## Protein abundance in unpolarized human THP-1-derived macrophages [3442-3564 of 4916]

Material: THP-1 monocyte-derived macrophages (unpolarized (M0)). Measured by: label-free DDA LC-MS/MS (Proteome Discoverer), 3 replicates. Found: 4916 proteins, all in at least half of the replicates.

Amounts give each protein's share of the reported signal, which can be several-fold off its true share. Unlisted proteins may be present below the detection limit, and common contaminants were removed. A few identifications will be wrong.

{"Rank": 3442, "Gene": "DDA1", "Accession": "Q9BW61", "Description": "DET1- and DDB1-associated protein 1", "Share (ppm)": 9.2, "Seen in": "3/3"}
{"Rank": 3443, "Gene": "NDUFB1", "Accession": "O75438", "Description": "NADH dehydrogenase [ubiquinone] 1 beta subcomplex subunit 1", "Share (ppm)": 9.1, "Seen in": "3/3"}
{"Rank": 3444, "Gene": "EMG1", "Accession": "Q92979", "Description": "Ribosomal RNA small subunit methyltransferase NEP1", "Share (ppm)": 9.1, "Seen in": "3/3"}
{"Rank": 3445, "Gene": "USP11", "Accession": "P51784", "Description": "Ubiquitin carboxyl-terminal hydrolase 11", "Share (ppm)": 9.1, "Seen in": "3/3"}
{"Rank": 3446, "Gene": "CRYZL1", "Accession": "O95825", "Description": "Quinone oxidoreductase-like protein 1", "Share (ppm)": 9.1, "Seen in": "3/3"}
{"Rank": 3447, "Gene": "ARHGEF18", "Accession": "Q6ZSZ5", "Description": "Rho guanine nucleotide exchange factor 18", "Share (ppm)": 9.1, "Seen in": "3/3"}
{"Rank": 3448, "Gene": "TFEB", "Accession": "P19484", "Description": "Transcription factor EB", "Share (ppm)": 9.1, "Seen in": "3/3"}
{"Rank": 3449, "Gene": "PPWD1", "Accession": "Q96BP3", "Description": "Peptidylprolyl isomerase domain and WD repeat-containing protein 1", "Share (ppm)": 9.1, "Seen in": "3/3"}
{"Rank": 3450, "Gene": "SKAP2", "Accession": "O75563", "Description": "Src kinase-associated phosphoprotein 2", "Share (ppm)": 9.1, "Seen in": "3/3"}
{"Rank": 3451, "Gene": "HSP90AB3P", "Accession": "Q58FF7", "Description": "Putative heat shock protein HSP 90-beta-3", "Share (ppm)": 9.1, "Seen in": "3/3"}
{"Rank": 3452, "Gene": "MMTAG2", "Accession": "Q9BU76", "Description": "Multiple myeloma tumor-associated protein 2", "Share (ppm)": 9, "Seen in": "3/3"}
{"Rank": 3453, "Gene": "MFN2", "Accession": "O95140", "Description": "Mitofusin-2", "Share (ppm)": 9, "Seen in": "3/3"}
{"Rank": 3454, "Gene": "SOWAHD", "Accession": "A6NJG2", "Description": "Ankyrin repeat domain-containing protein SOWAHD", "Share (ppm)": 9, "Seen in": "3/3"}
{"Rank": 3455, "Gene": "BICD2", "Accession": "Q8TD16", "Description": "Protein bicaudal D homolog 2", "Share (ppm)": 9, "Seen in": "2/3"}
{"Rank": 3456, "Gene": "LAMC1", "Accession": "P11047", "Description": "Laminin subunit gamma-1", "Share (ppm)": 9, "Seen in": "3/3"}
{"Rank": 3457, "Gene": "CEBPB", "Accession": "P17676", "Description": "CCAAT/enhancer-binding protein beta", "Share (ppm)": 9, "Seen in": "3/3"}
{"Rank": 3458, "Gene": "EI24", "Accession": "O14681", "Description": "Etoposide-induced protein 2.4 homolog", "Share (ppm)": 9, "Seen in": "3/3"}
{"Rank": 3459, "Gene": "PSEN2", "Accession": "P49810", "Description": "Presenilin-2", "Share (ppm)": 9, "Seen in": "3/3"}
{"Rank": 3460, "Gene": "CPD", "Accession": "O75976", "Description": "Carboxypeptidase D", "Share (ppm)": 9, "Seen in": "3/3"}
{"Rank": 3461, "Gene": "NABP2", "Accession": "Q9BQ15", "Description": "SOSS complex subunit B1", "Share (ppm)": 9, "Seen in": "3/3"}
{"Rank": 3462, "Gene": "DNAJC21", "Accession": "Q5F1R6", "Description": "DnaJ homolog subfamily C member 21", "Share (ppm)": 9, "Seen in": "3/3"}
{"Rank": 3463, "Gene": "GALNT1", "Accession": "Q10472", "Description": "Polypeptide N-acetylgalactosaminyltransferase 1", "Share (ppm)": 9, "Seen in": "3/3"}
{"Rank": 3464, "Gene": "QSOX2", "Accession": "Q6ZRP7", "Description": "Sulfhydryl oxidase 2", "Share (ppm)": 9, "Seen in": "3/3"}
{"Rank": 3465, "Gene": "SEPTIN6", "Accession": "Q14141", "Description": "Septin-6", "Share (ppm)": 9, "Seen in": "3/3"}
{"Rank": 3466, "Gene": "DNAJB6", "Accession": "O75190", "Description": "DnaJ homolog subfamily B member 6", "Share (ppm)": 9, "Seen in": "3/3"}
{"Rank": 3467, "Gene": "MRPS5", "Accession": "P82675", "Description": "Small ribosomal subunit protein uS5m", "Share (ppm)": 8.9, "Seen in": "3/3"}
{"Rank": 3468, "Gene": "DCTN4", "Accession": "Q9UJW0", "Description": "Dynactin subunit 4", "Share (ppm)": 8.9, "Seen in": "3/3"}
{"Rank": 3469, "Gene": "MCRIP1", "Accession": "C9JLW8", "Description": "Mapk-regulated corepressor-interacting protein 1", "Share (ppm)": 8.9, "Seen in": "3/3"}
{"Rank": 3470, "Gene": "COMMD9", "Accession": "Q9P000", "Description": "COMM domain-containing protein 9", "Share (ppm)": 8.9, "Seen in": "3/3"}
{"Rank": 3471, "Gene": "EIF2D", "Accession": "P41214", "Description": "Eukaryotic translation initiation factor 2D", "Share (ppm)": 8.9, "Seen in": "3/3"}
{"Rank": 3472, "Gene": "ZNRD2", "Accession": "O60232", "Description": "Protein ZNRD2", "Share (ppm)": 8.9, "Seen in": "3/3"}
{"Rank": 3473, "Gene": "ZDHHC13", "Accession": "Q8IUH4", "Description": "Palmitoyltransferase ZDHHC13", "Share (ppm)": 8.9, "Seen in": "3/3"}
{"Rank": 3474, "Gene": "CEBPA", "Accession": "P49715", "Description": "CCAAT/enhancer-binding protein alpha", "Share (ppm)": 8.9, "Seen in": "3/3"}
{"Rank": 3475, "Gene": "PBRM1", "Accession": "Q86U86", "Description": "Protein polybromo-1", "Share (ppm)": 8.9, "Seen in": "3/3"}
{"Rank": 3476, "Gene": "BNIP2", "Accession": "Q12982", "Description": "BCL2/adenovirus E1B 19 kDa protein-interacting protein 2", "Share (ppm)": 8.9, "Seen in": "3/3"}
{"Rank": 3477, "Gene": "EFL1", "Accession": "Q7Z2Z2", "Description": "Elongation factor-like GTPase 1", "Share (ppm)": 8.8, "Seen in": "3/3"}
{"Rank": 3478, "Gene": "MKI67", "Accession": "P46013", "Description": "Proliferation marker protein Ki-67", "Share (ppm)": 8.8, "Seen in": "3/3"}
{"Rank": 3479, "Gene": "RRM1", "Accession": "P23921", "Description": "Ribonucleoside-diphosphate reductase large subunit", "Share (ppm)": 8.8, "Seen in": "3/3"}
{"Rank": 3480, "Gene": "ELOVL5", "Accession": "Q9NYP7", "Description": "Very long chain fatty acid elongase 5", "Share (ppm)": 8.8, "Seen in": "3/3"}
{"Rank": 3481, "Gene": "CYP27A1", "Accession": "Q02318", "Description": "Sterol 26-hydroxylase, mitochondrial", "Share (ppm)": 8.8, "Seen in": "3/3"}
{"Rank": 3482, "Gene": "FAM162A", "Accession": "Q96A26", "Description": "Protein FAM162A", "Share (ppm)": 8.8, "Seen in": "3/3"}
{"Rank": 3483, "Gene": "NDUFA11", "Accession": "Q86Y39", "Description": "NADH dehydrogenase [ubiquinone] 1 alpha subcomplex subunit 11", "Share (ppm)": 8.8, "Seen in": "3/3"}
{"Rank": 3484, "Gene": "MRPS6", "Accession": "P82932", "Description": "Small ribosomal subunit protein bS6m", "Share (ppm)": 8.8, "Seen in": "3/3"}
{"Rank": 3485, "Gene": "ACSF3", "Accession": "Q4G176", "Description": "Malonate--CoA ligase ACSF3, mitochondrial", "Share (ppm)": 8.8, "Seen in": "3/3"}
{"Rank": 3486, "Gene": "CTDP1", "Accession": "Q9Y5B0", "Description": "RNA polymerase II subunit A C-terminal domain phosphatase", "Share (ppm)": 8.8, "Seen in": "3/3"}
{"Rank": 3487, "Gene": "ZEB2", "Accession": "O60315", "Description": "Zinc finger E-box-binding homeobox 2", "Share (ppm)": 8.7, "Seen in": "3/3"}
{"Rank": 3488, "Gene": "SLC25A12", "Accession": "O75746", "Description": "Electrogenic aspartate/glutamate antiporter SLC25A12, mitochondrial", "Share (ppm)": 8.7, "Seen in": "3/3"}
{"Rank": 3489, "Gene": "ARHGAP26", "Accession": "Q9UNA1", "Description": "Rho GTPase-activating protein 26", "Share (ppm)": 8.7, "Seen in": "3/3"}
{"Rank": 3490, "Gene": "IFI44L", "Accession": "Q53G44", "Description": "Interferon-induced protein 44-like", "Share (ppm)": 8.7, "Seen in": "3/3"}
{"Rank": 3491, "Gene": "SSNA1", "Accession": "O43805", "Description": "Microtubule nucleation factor SSNA1", "Share (ppm)": 8.7, "Seen in": "3/3"}
{"Rank": 3492, "Gene": "CCDC25", "Accession": "Q86WR0", "Description": "Coiled-coil domain-containing protein 25", "Share (ppm)": 8.7, "Seen in": "3/3"}
{"Rank": 3493, "Gene": "MRPL20", "Accession": "Q9BYC9", "Description": "Large ribosomal subunit protein bL20m", "Share (ppm)": 8.7, "Seen in": "3/3"}
{"Rank": 3494, "Gene": "GABARAP", "Accession": "O95166", "Description": "Gamma-aminobutyric acid receptor-associated protein", "Share (ppm)": 8.7, "Seen in": "3/3"}
{"Rank": 3495, "Gene": "NDUFA7", "Accession": "O95182", "Description": "NADH dehydrogenase [ubiquinone] 1 alpha subcomplex subunit 7", "Share (ppm)": 8.7, "Seen in": "3/3"}
{"Rank": 3496, "Gene": "OSBPL11", "Accession": "Q9BXB4", "Description": "Oxysterol-binding protein-related protein 11", "Share (ppm)": 8.7, "Seen in": "3/3"}
{"Rank": 3497, "Gene": "POLD3", "Accession": "Q15054", "Description": "DNA polymerase delta subunit 3", "Share (ppm)": 8.7, "Seen in": "3/3"}
{"Rank": 3498, "Gene": "POLR2F", "Accession": "P61218", "Description": "DNA-directed RNA polymerases I, II, and III subunit RPABC2", "Share (ppm)": 8.7, "Seen in": "3/3"}
{"Rank": 3499, "Gene": "GCA", "Accession": "P28676", "Description": "Grancalcin", "Share (ppm)": 8.6, "Seen in": "3/3"}
{"Rank": 3500, "Gene": "SEC23A", "Accession": "Q15436", "Description": "Protein transport protein Sec23A", "Share (ppm)": 8.6, "Seen in": "3/3"}
{"Rank": 3501, "Gene": "DMAP1", "Accession": "Q9NPF5", "Description": "DNA methyltransferase 1-associated protein 1", "Share (ppm)": 8.6, "Seen in": "3/3"}
{"Rank": 3502, "Gene": "PIN4", "Accession": "Q9Y237", "Description": "Peptidyl-prolyl cis-trans isomerase NIMA-interacting 4", "Share (ppm)": 8.6, "Seen in": "3/3"}
{"Rank": 3503, "Gene": "FLAD1", "Accession": "Q8NFF5", "Description": "FAD synthase", "Share (ppm)": 8.6, "Seen in": "3/3"}
{"Rank": 3504, "Gene": "TPRKB", "Accession": "Q9Y3C4", "Description": "EKC/KEOPS complex subunit TPRKB", "Share (ppm)": 8.6, "Seen in": "3/3"}
{"Rank": 3505, "Gene": "EMC10", "Accession": "Q5UCC4", "Description": "ER membrane protein complex subunit 10", "Share (ppm)": 8.6, "Seen in": "3/3"}
{"Rank": 3506, "Gene": "LIMD1", "Accession": "Q9UGP4", "Description": "LIM domain-containing protein 1", "Share (ppm)": 8.6, "Seen in": "3/3"}
{"Rank": 3507, "Gene": "TEX2", "Accession": "Q8IWB9", "Description": "Testis-expressed protein 2", "Share (ppm)": 8.6, "Seen in": "3/3"}
{"Rank": 3508, "Gene": "MAFG", "Accession": "O15525", "Description": "Transcription factor MafG", "Share (ppm)": 8.6, "Seen in": "3/3"}
{"Rank": 3509, "Gene": "NCDN", "Accession": "Q9UBB6", "Description": "Neurochondrin", "Share (ppm)": 8.6, "Seen in": "3/3"}
{"Rank": 3510, "Gene": "CHKB", "Accession": "Q9Y259", "Description": "Choline/ethanolamine kinase", "Share (ppm)": 8.6, "Seen in": "3/3"}
{"Rank": 3511, "Gene": "EED", "Accession": "O75530", "Description": "Polycomb protein EED", "Share (ppm)": 8.6, "Seen in": "3/3"}
{"Rank": 3512, "Gene": "ARRB2", "Accession": "P32121", "Description": "Beta-arrestin-2", "Share (ppm)": 8.6, "Seen in": "3/3"}
{"Rank": 3513, "Gene": "STAU2", "Accession": "Q9NUL3", "Description": "Double-stranded RNA-binding protein Staufen homolog 2", "Share (ppm)": 8.5, "Seen in": "3/3"}
{"Rank": 3514, "Gene": "RABEP2", "Accession": "Q9H5N1", "Description": "Rab GTPase-binding effector protein 2", "Share (ppm)": 8.5, "Seen in": "3/3"}
{"Rank": 3515, "Gene": "DHPS", "Accession": "P49366", "Description": "Deoxyhypusine synthase", "Share (ppm)": 8.5, "Seen in": "3/3"}
{"Rank": 3516, "Gene": "HSP90AA4P", "Accession": "Q58FG1", "Description": "Putative heat shock protein HSP 90-alpha A4", "Share (ppm)": 8.5, "Seen in": "3/3"}
{"Rank": 3517, "Gene": "DDX20", "Accession": "Q9UHI6", "Description": "Probable ATP-dependent RNA helicase DDX20", "Share (ppm)": 8.5, "Seen in": "3/3"}
{"Rank": 3518, "Gene": "INTS1", "Accession": "Q8N201", "Description": "Integrator complex subunit 1", "Share (ppm)": 8.5, "Seen in": "3/3"}
{"Rank": 3519, "Gene": "VTI1B", "Accession": "Q9UEU0", "Description": "Vesicle transport through interaction with t-SNAREs homolog 1B", "Share (ppm)": 8.5, "Seen in": "3/3"}
{"Rank": 3520, "Gene": "DDX50", "Accession": "Q9BQ39", "Description": "ATP-dependent RNA helicase DDX50", "Share (ppm)": 8.4, "Seen in": "3/3"}
{"Rank": 3521, "Gene": "RMND5A", "Accession": "Q9H871", "Description": "E3 ubiquitin-protein transferase RMND5A", "Share (ppm)": 8.4, "Seen in": "3/3"}
{"Rank": 3522, "Gene": "PTPN9", "Accession": "P43378", "Description": "Tyrosine-protein phosphatase non-receptor type 9", "Share (ppm)": 8.4, "Seen in": "3/3"}
{"Rank": 3523, "Gene": "TRAPPC1", "Accession": "Q9Y5R8", "Description": "Trafficking protein particle complex subunit 1", "Share (ppm)": 8.4, "Seen in": "3/3"}
{"Rank": 3524, "Gene": "TRAF2", "Accession": "Q12933", "Description": "TNF receptor-associated factor 2", "Share (ppm)": 8.4, "Seen in": "3/3"}
{"Rank": 3525, "Gene": "TJAP1", "Accession": "Q5JTD0", "Description": "Tight junction-associated protein 1", "Share (ppm)": 8.4, "Seen in": "3/3"}
{"Rank": 3526, "Gene": "ABCB7", "Accession": "O75027", "Description": "Iron-sulfur clusters transporter ABCB7, mitochondrial", "Share (ppm)": 8.4, "Seen in": "3/3"}
{"Rank": 3527, "Gene": "POLR2G", "Accession": "P62487", "Description": "DNA-directed RNA polymerase II subunit RPB7", "Share (ppm)": 8.4, "Seen in": "3/3"}
{"Rank": 3528, "Gene": "TNPO2", "Accession": "O14787", "Description": "Transportin-2", "Share (ppm)": 8.4, "Seen in": "3/3"}
{"Rank": 3529, "Gene": "METTL13", "Accession": "Q8N6R0", "Description": "eEF1A lysine and N-terminal methyltransferase", "Share (ppm)": 8.3, "Seen in": "3/3"}
{"Rank": 3530, "Gene": "RND3", "Accession": "P61587", "Description": "Rho-related GTP-binding protein RhoE", "Share (ppm)": 8.3, "Seen in": "3/3"}
{"Rank": 3531, "Gene": "PRAG1", "Accession": "Q86YV5", "Description": "Inactive tyrosine-protein kinase PRAG1", "Share (ppm)": 8.3, "Seen in": "3/3"}
{"Rank": 3532, "Gene": "HGH1", "Accession": "Q9BTY7", "Description": "Protein HGH1 homolog", "Share (ppm)": 8.3, "Seen in": "3/3"}
{"Rank": 3533, "Gene": "SLC25A15", "Accession": "Q9Y619", "Description": "Mitochondrial ornithine transporter 1", "Share (ppm)": 8.3, "Seen in": "3/3"}
{"Rank": 3534, "Gene": "LUZP1", "Accession": "Q86V48", "Description": "Leucine zipper protein 1", "Share (ppm)": 8.3, "Seen in": "3/3"}
{"Rank": 3535, "Gene": "VIRMA", "Accession": "Q69YN4", "Description": "Protein virilizer homolog", "Share (ppm)": 8.2, "Seen in": "3/3"}
{"Rank": 3536, "Gene": "AFTPH", "Accession": "Q6ULP2", "Description": "Aftiphilin", "Share (ppm)": 8.2, "Seen in": "3/3"}
{"Rank": 3537, "Gene": "MTPAP", "Accession": "Q9NVV4", "Description": "Poly(A) RNA polymerase, mitochondrial", "Share (ppm)": 8.2, "Seen in": "3/3"}
{"Rank": 3538, "Gene": "MSMO1", "Accession": "Q15800", "Description": "Methylsterol monooxygenase 1", "Share (ppm)": 8.2, "Seen in": "3/3"}
{"Rank": 3539, "Gene": "TMEM87B", "Accession": "Q96K49", "Description": "Transmembrane protein 87B", "Share (ppm)": 8.2, "Seen in": "3/3"}
{"Rank": 3540, "Gene": "MRPL46", "Accession": "Q9H2W6", "Description": "Large ribosomal subunit protein mL46", "Share (ppm)": 8.2, "Seen in": "3/3"}
{"Rank": 3541, "Gene": "SIRT2", "Accession": "Q8IXJ6", "Description": "NAD-dependent protein deacetylase sirtuin-2", "Share (ppm)": 8.2, "Seen in": "3/3"}
{"Rank": 3542, "Gene": "PC", "Accession": "P11498", "Description": "Pyruvate carboxylase, mitochondrial", "Share (ppm)": 8.1, "Seen in": "3/3"}
{"Rank": 3543, "Gene": "MIER1", "Accession": "Q8N108", "Description": "Mesoderm induction early response protein 1", "Share (ppm)": 8.1, "Seen in": "3/3"}
{"Rank": 3544, "Gene": "ACYP1", "Accession": "P07311", "Description": "Acylphosphatase-1", "Share (ppm)": 8.1, "Seen in": "3/3"}
{"Rank": 3545, "Gene": "TRIM56", "Accession": "Q9BRZ2", "Description": "E3 ubiquitin-protein ligase TRIM56", "Share (ppm)": 8.1, "Seen in": "3/3"}
{"Rank": 3546, "Gene": "STRN3", "Accession": "Q13033", "Description": "Striatin-3", "Share (ppm)": 8.1, "Seen in": "3/3"}
{"Rank": 3547, "Gene": "PPP3CB", "Accession": "P16298", "Description": "Serine/threonine-protein phosphatase 2B catalytic subunit beta isoform", "Share (ppm)": 8.1, "Seen in": "3/3"}
{"Rank": 3548, "Gene": "KCTD10", "Accession": "Q9H3F6", "Description": "BTB/POZ domain-containing adapter for CUL3-mediated RhoA degradation protein 3", "Share (ppm)": 8.1, "Seen in": "2/3"}
{"Rank": 3549, "Gene": "PBK", "Accession": "Q96KB5", "Description": "Lymphokine-activated killer T-cell-originated protein kinase", "Share (ppm)": 8.1, "Seen in": "3/3"}
{"Rank": 3550, "Gene": "TTYH3", "Accession": "Q9C0H2", "Description": "Protein tweety homolog 3", "Share (ppm)": 8.1, "Seen in": "3/3"}
{"Rank": 3551, "Gene": "PRPSAP1", "Accession": "Q14558", "Description": "Phosphoribosyl pyrophosphate synthase-associated protein 1", "Share (ppm)": 8, "Seen in": "3/3"}
{"Rank": 3552, "Gene": "MLST8", "Accession": "Q9BVC4", "Description": "Target of rapamycin complex subunit LST8", "Share (ppm)": 8, "Seen in": "3/3"}
{"Rank": 3553, "Gene": "SCO2", "Accession": "O43819", "Description": "Protein SCO2 homolog, mitochondrial", "Share (ppm)": 8, "Seen in": "3/3"}
{"Rank": 3554, "Gene": "RBM33", "Accession": "Q96EV2", "Description": "RNA-binding protein 33", "Share (ppm)": 8, "Seen in": "3/3"}
{"Rank": 3555, "Gene": "ADA", "Accession": "P00813", "Description": "Adenosine deaminase", "Share (ppm)": 8, "Seen in": "3/3"}
{"Rank": 3556, "Gene": "SLC27A3", "Accession": "Q5K4L6", "Description": "Long-chain fatty acid transport protein 3", "Share (ppm)": 8, "Seen in": "3/3"}
{"Rank": 3557, "Gene": "CD14", "Accession": "P08571", "Description": "Monocyte differentiation antigen CD14", "Share (ppm)": 8, "Seen in": "3/3"}
{"Rank": 3558, "Gene": "ANAPC5", "Accession": "Q9UJX4", "Description": "Anaphase-promoting complex subunit 5", "Share (ppm)": 8, "Seen in": "3/3"}
{"Rank": 3559, "Gene": "MED23", "Accession": "Q9ULK4", "Description": "Mediator of RNA polymerase II transcription subunit 23", "Share (ppm)": 8, "Seen in": "3/3"}
{"Rank": 3560, "Gene": "ZMYND8", "Accession": "Q9ULU4", "Description": "MYND-type zinc finger-containing chromatin reader ZMYND8", "Share (ppm)": 8, "Seen in": "3/3"}
{"Rank": 3561, "Gene": "GGPS1", "Accession": "O95749", "Description": "Geranylgeranyl pyrophosphate synthase", "Share (ppm)": 8, "Seen in": "3/3"}
{"Rank": 3562, "Gene": "RBM42", "Accession": "Q9BTD8", "Description": "RNA-binding protein 42", "Share (ppm)": 8, "Seen in": "3/3"}
{"Rank": 3563, "Gene": "TFIP11", "Accession": "Q9UBB9", "Description": "Tuftelin-interacting protein 11", "Share (ppm)": 8, "Seen in": "3/3"}
{"Rank": 3564, "Gene": "SEC24B", "Accession": "O95487", "Description": "Protein transport protein Sec24B", "Share (ppm)": 7.9, "Seen in": "3/3"}